**Negative-mode plasma metabolites of fasted female wild-type mice from a growth hormone receptor knockout colony**

Plasma was collected after a 4-hour fast from young adult female wild-type mice, which served as controls for a global growth hormone receptor knockout line. It was analysed by reversed-phase LC-MS in negative ion mode, which favours acidic molecules such as fatty acids, organic acids and bile acids.

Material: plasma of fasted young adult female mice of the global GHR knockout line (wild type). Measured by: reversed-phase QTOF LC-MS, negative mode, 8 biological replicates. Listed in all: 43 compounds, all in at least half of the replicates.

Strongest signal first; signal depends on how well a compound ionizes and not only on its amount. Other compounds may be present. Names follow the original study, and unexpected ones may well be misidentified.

Docosahexaenoic acid; Palmitic acid; Linoleic acid; Palmitoleic acid; Uric acid; Stearic acid; Phenylalanine; Succinic acid; Uridine; Hyodeoxycholic acid; alpha-Linolenic acid; Pantothenic acid; Leucine; 3-Hydroxy-3-methylglutaric acid; LPE 18:0; Cholic acid; Ursodiol; N-Acetylphenylalanine; Tricarballylic acid; Heptadecanoic acid; Thymidine: seen in 6 of 8; Benzoic acid; Oxalic acid.
4-Pyridoxic acid; Glutaric acid; Histidine; Adipic acid; Glutamine; Taurine; Sebacic acid; Lysine; Glutathione disulfide; dUMP; Behenic acid; Deoxyuridine: seen in 6 of 8; Methyl beta-D-galactoside: seen in 7 of 8; Hexacosanoic acid; Aspartic acid: seen in 7 of 8; Kynurenic acid: seen in 6 of 8; Tricosanoic acid; Glycocholic acid: seen in 5 of 8; Mandelic acid: seen in 6 of 8; S-Adenosylhomocysteine.

Free fatty acids lead the list, including docosahexaenoic, palmitic and linoleic acids, which ionise readily in negative mode. Uric acid, several bile acids and intermediates of central metabolism such as succinate are also detected.